Title: ZEAMMB73_Zm00001d043086 – 23-bisphosphoglycerate-independent phosphoglycerate mutase 1 in Zea mays [A0A1D6N8I8]

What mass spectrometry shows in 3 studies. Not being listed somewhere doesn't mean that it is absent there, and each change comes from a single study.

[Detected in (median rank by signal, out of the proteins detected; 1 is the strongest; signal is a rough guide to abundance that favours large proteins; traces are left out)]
• root (Zea mays with Herbaspirillum seropedicae) | no. 89 of 1000 (1 study)
• callus | no. 240 of 1400 (1 study)
• embryo | no. 300 of 1700 (1 study)

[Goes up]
• callus induced in culture from mature zygotic embryos of maize Tuxpeño VS-535 vs mature zygotic embryos of maize Tuxpeño VS-535; callus induced from mature embryo (one month) vs mature embryo: 2.6x (n=3)
• leaves of drought-sensitive popcorn inbred line L61 (Zea mays var. everta); water stress vs well-watered: quantified only in sensitive stressed (n=3)
• leaves of drought-tolerant popcorn inbred line L71 (Zea mays var. everta); water stress vs well-watered: quantified only in tolerant stressed (n=3)

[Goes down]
• mature zygotic embryos of maize Tuxpeño VS-535 vs immature zygotic embryos of maize Tuxpeño VS-535; mature embryo vs immature embryo: 1.7x (n=3)